Proteome of human MKL-1 Merkel cell carcinoma cells after shRNA knockdown of polyomavirus T antigens

MKL-1 is a Merkel cell carcinoma line carrying integrated Merkel cell polyomavirus, whose small T and truncated large T antigens drive its growth, partly by blocking the retinoblastoma protein (RB1) checkpoint. An shRNA against a sequence shared by both T antigens was expressed for 10 days. Whole-cell proteomes were compared with wild-type MKL-1 cells grown for the same time.

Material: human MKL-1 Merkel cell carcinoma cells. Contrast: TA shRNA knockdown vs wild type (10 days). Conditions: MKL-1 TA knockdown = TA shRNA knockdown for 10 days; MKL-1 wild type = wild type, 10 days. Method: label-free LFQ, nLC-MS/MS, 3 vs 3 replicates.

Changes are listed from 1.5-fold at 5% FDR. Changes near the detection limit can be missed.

Of 3785 proteins compared, 66 were higher and 89 lower in “MKL-1 TA knockdown” than in “MKL-1 wild type”.

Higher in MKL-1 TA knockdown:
gene	accession	protein_name	fold	same_direction_in
CNTN2	Q02246	Contactin-2	3.5×	3/3
ALDH1B1	P30837	Aldehyde dehydrogenase X, mitochondrial	2.5×	3/3
ROCK1	Q13464	Rho-associated protein kinase 1	2.3×	3/3
SRCAP	Q6ZRS2	Helicase SRCAP	2.3×	3/3
HSD11B2	P80365	11-beta-hydroxysteroid dehydrogenase type 2	2.1×	3/3
CBX2	Q14781	Chromobox protein homolog 2	2.1×	3/3
MAP7D2	Q96T17	MAP7 domain-containing protein 2	2.1×	3/3
TPPP3	Q9BW30	Tubulin polymerization-promoting protein family member 3	2×	3/3
SH3BGRL3	Q9H299	SH3 domain-binding glutamic acid-rich-like protein 3	1.9×	3/3
SAFB2	Q14151	Scaffold attachment factor B2	1.9×	3/3
SRSF9	Q13242	Serine/arginine-rich splicing factor 9	1.9×	3/3
PAXX	Q9BUH6	Protein PAXX	1.9×	3/3
NDRG1	Q92597	Protein NDRG1	1.9×	3/3
CA9	Q16790	Carbonic anhydrase 9	1.8×	3/3
CHD1L	Q86WJ1	Chromodomain-helicase-DNA-binding protein 1-like	1.8×	3/3
HEATR5B	Q9P2D3	HEAT repeat-containing protein 5B	1.8×	3/3
HNRNPH2	P55795	Heterogeneous nuclear ribonucleoprotein H2	1.8×	3/3
SMNDC1	O75940	Survival of motor neuron-related-splicing factor 30	1.8×	3/3
PCBP4	P57723	Poly(rC)-binding protein 4	1.8×	3/3
MYEF2	Q9P2K5	Myelin expression factor 2	1.8×	3/3
EYA4	O95677	Protein phosphatase EYA4	1.8×	3/3
EIF4ENIF1	Q9NRA8	Eukaryotic translation initiation factor 4E transporter	1.7×	3/3
EIPR1	Q53HC9	EARP and GARP complex-interacting protein 1	1.7×	3/3
HADHA	P40939	Trifunctional enzyme subunit alpha, mitochondrial	1.7×	3/3
HADHB	P55084	Trifunctional enzyme subunit beta, mitochondrial	1.7×	3/3
MAP2	P11137	Microtubule-associated protein 2	1.7×	3/3
RDH14	Q9HBH5	Retinol dehydrogenase 14	1.7×	3/3
SAFB	Q15424	Scaffold attachment factor B1	1.7×	3/3
NRIP2	Q9BQI9	Nuclear receptor-interacting protein 2	1.7×	3/3
METTL16	Q86W50	RNA N(6)-adenosine-methyltransferase METTL16	1.7×	3/3
GNG8	Q9UK08	Guanine nucleotide-binding protein G(I)/G(S)/G(O) subunit gamma-8	1.7×	3/3
PADI2	Q9Y2J8	Protein-arginine deiminase type-2	1.7×	3/3
CARMIL2	Q6F5E8	Capping protein, Arp2/3 and myosin-I linker protein 2	1.7×	3/3
SPEN	Q96T58	Msx2-interacting protein	1.7×	3/3
BTAF1	O14981	TATA-binding protein-associated factor 172	1.7×	3/3
MEX3A	A1L020	RNA-binding protein MEX3A	1.7×	3/3
THYN1	Q9P016	Thymocyte nuclear protein 1	1.6×	3/3
MDC1	Q14676	Mediator of DNA damage checkpoint protein 1	1.6×	3/3
RTCB	Q9Y3I0	RNA-splicing ligase RtcB homolog	1.6×	3/3
FHL1	Q13642	Four and a half LIM domains protein 1	1.6×	3/3
PTRHD1	Q6GMV3	Putative peptidyl-tRNA hydrolase PTRHD1	1.6×	3/3
NPM1	P06748	Nucleophosmin	1.6×	3/3
ZRANB2	O95218	Zinc finger Ran-binding domain-containing protein 2	1.6×	3/3
CDK11B/CDK11A	P21127	Cyclin-dependent kinase 11B	1.6×	3/3
LDB3	O75112	LIM domain-binding protein 3	1.6×	3/3
YWHAQ	P27348	14-3-3 protein theta	1.6×	3/3
BRD3	Q15059	Bromodomain-containing protein 3	1.6×	3/3
IFRD1	O00458	Interferon-related developmental regulator 1	1.6×	3/3
IGF2BP3	O00425	Insulin-like growth factor 2 mRNA-binding protein 3	1.5×	3/3
SRSF1	Q07955	Serine/arginine-rich splicing factor 1	1.5×	3/3
ACIN1	Q9UKV3	Apoptotic chromatin condensation inducer in the nucleus	1.5×	3/3
PPIG	Q13427	Peptidyl-prolyl cis-trans isomerase G	1.5×	3/3
SRSF7	Q16629	Serine/arginine-rich splicing factor 7	1.5×	3/3
UBFD1	O14562	Ubiquitin domain-containing protein UBFD1	1.5×	3/3
CWF19L1	Q69YN2	CWF19-like protein 1	1.5×	3/3
ALDOC	P09972	Fructose-bisphosphate aldolase C	1.5×	3/3
CPNE1	Q99829	Copine-1	1.5×	3/3
TOP1	P11387	DNA topoisomerase 1	1.5×	3/3
CDC40	O60508	Pre-mRNA-processing factor 17	1.5×	3/3
DNMT3A	Q9Y6K1	DNA (cytosine-5)-methyltransferase 3A	1.5×	3/3
NHERF1	O14745	Na(+)/H(+) exchange regulatory cofactor NHE-RF1	1.5×	3/3
SUGP2	Q8IX01	SURP and G-patch domain-containing protein 2	1.5×	3/3
NOP9	Q86U38	Nucleolar protein 9	1.5×	3/3
DACH1	Q9UI36	Dachshund homolog 1	1.5×	3/3
SEC23IP	Q9Y6Y8	SEC23-interacting protein	1.5×	3/3
RFX3	P48380	Transcription factor RFX3	1.5×	3/3

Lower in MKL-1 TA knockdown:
gene_name	accession	protein_name	fold	same_direction_in
S100A1	P23297	Protein S100-A1	4×	3/3
SLC38A2	Q96QD8	Sodium-coupled neutral amino acid symporter 2	3.5×	3/3
ACP2	P11117	Lysosomal acid phosphatase	3.1×	3/3
TTYH3	Q9C0H2	Protein tweety homolog 3	3×	3/3
COCH	O43405	Cochlin	2.9×	3/3
SLC39A7	Q92504	Zinc transporter SLC39A7	2.6×	3/3
CAT	P04040	Catalase	2.6×	3/3
TSPAN6	O43657	Tetraspanin-6	2.4×	2/2
YARS2	Q9Y2Z4	Tyrosine--tRNA ligase, mitochondrial	2.4×	3/3
FLNC	Q14315	Filamin-C	2.4×	3/3
NIPSNAP3A	Q9UFN0	Protein NipSnap homolog 3A	2.4×	3/3
RCN1	Q15293	Reticulocalbin-1	2.3×	3/3
CDS2	O95674	Phosphatidate cytidylyltransferase 2	2.2×	3/3
TXNDC5	Q8NBS9	Thioredoxin domain-containing protein 5	2.2×	3/3
GLS	O94925	Glutaminase kidney isoform, mitochondrial	2.2×	3/3
AVIL	O75366	Advillin	2.2×	3/3
FRY	Q5TBA9	Protein furry homolog	2.2×	3/3
MMUT	P22033	Methylmalonyl-CoA mutase, mitochondrial	2.2×	3/3
MDK	P21741	Midkine	2.1×	3/3
NUCB2	P80303	Nucleobindin-2	2×	3/3
PSMG4	Q5JS54	Proteasome assembly chaperone 4	2×	3/3
TBRG4	Q969Z0	FAST kinase domain-containing protein 4	2×	3/3
HSD17B12	Q53GQ0	Very-long-chain 3-oxoacyl-CoA reductase	2×	3/3
KRT20	P35900	Keratin, type I cytoskeletal 20	2×	3/3
TACO1	Q9BSH4	Translational activator of cytochrome c oxidase 1	2×	3/3
ENPP4	Q9Y6X5	Bis(5'-adenosyl)-triphosphatase ENPP4	2×	3/3
SLC29A1	Q99808	Equilibrative nucleoside transporter 1	2×	3/3
CREG1	O75629	Protein CREG1	2×	3/3
FAR1	Q8WVX9	Fatty acyl-CoA reductase 1	1.9×	3/3
DDB2	Q92466	DNA damage-binding protein 2	1.9×	3/3
RAP2B	P61225	Ras-related protein Rap-2b	1.9×	3/3
ASS1	P00966	Argininosuccinate synthase	1.9×	3/3
PDHX	O00330	Pyruvate dehydrogenase protein X component, mitochondrial	1.9×	3/3
CNPY1	Q3B7I2	Protein canopy homolog 1	1.9×	3/3
CCDC90B	Q9GZT6	Coiled-coil domain-containing protein 90B, mitochondrial	1.9×	3/3
APIP	Q96GX9	Methylthioribulose-1-phosphate dehydratase	1.8×	3/3
KPNA2	P52292	Importin subunit alpha-1	1.8×	3/3
FAM20B	O75063	Glycosaminoglycan xylosylkinase	1.8×	3/3
CNPY3	Q9BT09	Protein canopy homolog 3	1.8×	3/3
SPTLC2	O15270	Serine palmitoyltransferase 2	1.8×	3/3
H3C15	Q71DI3	Histone H3.2	1.8×	3/3
ITPR3	Q14573	Inositol 1,4,5-trisphosphate-gated calcium channel ITPR3	1.8×	3/3
RPP40	O75818	Ribonuclease P protein subunit p40	1.8×	3/3
CPPED1	Q9BRF8	Serine/threonine-protein phosphatase CPPED1	1.8×	3/3
NOB1	Q9ULX3	RNA-binding protein NOB1	1.8×	3/3
NENF	Q9UMX5	Neudesin	1.8×	3/3
PCYOX1L	Q8NBM8	Prenylcysteine oxidase 1-like	1.8×	3/3
SLC25A24	Q6NUK1	Mitochondrial adenyl nucleotide antiporter SLC25A24	1.8×	3/3
MAPRE2	Q15555	Microtubule-associated protein RP/EB family member 2	1.7×	3/3
POGLUT3	Q7Z4H8	Protein O-glucosyltransferase 3	1.7×	3/3
LMF2	Q9BU23	Lipase maturation factor 2	1.7×	3/3
ASNS	P08243	Asparagine synthetase [glutamine-hydrolyzing]	1.7×	3/3
ARHGAP1	Q07960	Rho GTPase-activating protein 1	1.7×	3/3
GSN	P06396	Gelsolin	1.7×	3/3
BCS1L	Q9Y276	Mitochondrial chaperone BCS1	1.7×	3/3
SPPL2A	Q8TCT8	Signal peptide peptidase-like 2A	1.7×	2/2
WDR1	O75083	WD repeat-containing protein 1	1.7×	3/3
BLVRB	P30043	Flavin reductase (NADPH)	1.7×	3/3
CAPRIN1	Q14444	Caprin-1	1.7×	3/3
CASP3	P42574	Caspase-3	1.7×	3/3
SLC25A10	Q9UBX3	Mitochondrial dicarboxylate carrier	1.7×	3/3
GALNT3	Q14435	Polypeptide N-acetylgalactosaminyltransferase 3	1.7×	3/3
COX15	Q7KZN9	Heme A synthase COX15	1.7×	3/3
CYB5B	O43169	Cytochrome b5 type B	1.7×	3/3
SELENOM	Q8WWX9	Selenoprotein M	1.7×	3/3
CDK1	P06493	Cyclin-dependent kinase 1	1.6×	3/3
TFRC	P02786	Transferrin receptor protein 1	1.6×	3/3
NAT10	Q9H0A0	RNA cytidine acetyltransferase	1.6×	3/3
CRYZ	Q08257	Quinone oxidoreductase	1.6×	3/3
FLOT2	Q14254	Flotillin-2	1.6×	3/3
DBN1	Q16643	Drebrin	1.6×	3/3
ARG2	P78540	Arginase-2, mitochondrial	1.6×	3/3
LMAN2L	Q9H0V9	VIP36-like protein	1.6×	3/3
MPC2	O95563	Mitochondrial pyruvate carrier 2	1.6×	3/3
SCG3	Q8WXD2	Secretogranin-3	1.6×	3/3
PODXL	O00592	Podocalyxin	1.6×	3/3
NPTN	Q9Y639	Neuroplastin	1.5×	3/3
ADPGK	Q9BRR6	ADP-dependent glucokinase	1.5×	3/3
GPT2	Q8TD30	Alanine aminotransferase 2	1.5×	3/3
HM13	Q8TCT9	Signal peptide peptidase	1.5×	3/3
RPL22L1	Q6P5R6	Ribosomal protein eL22-like	1.5×	3/3
SERPINH1	P50454	Serpin H1	1.5×	3/3
NCAPG	Q9BPX3	Condensin complex subunit 3	1.5×	3/3
DNASE2	O00115	Deoxyribonuclease-2-alpha	1.5×	3/3
SIGIRR	Q6IA17	Single Ig IL-1-related receptor	1.5×	3/3
LRPPRC	P42704	Leucine-rich PPR motif-containing protein, mitochondrial	1.5×	3/3
ANXA7	P20073	Annexin A7	1.5×	3/3
TBCC	Q15814	Tubulin-specific chaperone C	1.5×	3/3
C1QBP	Q07021	Complement component 1 Q subcomponent-binding protein, mitochondrial	1.5×	3/3

Knockdown raises the hypoxia- and stress-responsive proteins carbonic anhydrase 9 (CA9) and NDRG1 and lowers keratin 20, a classic Merkel cell carcinoma marker. Some non-homologous end-joining and chromatin factors (PAXX, CHD1L, SRCAP) are mildly higher. Loss of the T antigens slows proliferation, so some changes may reflect altered growth rather than direct viral effects. 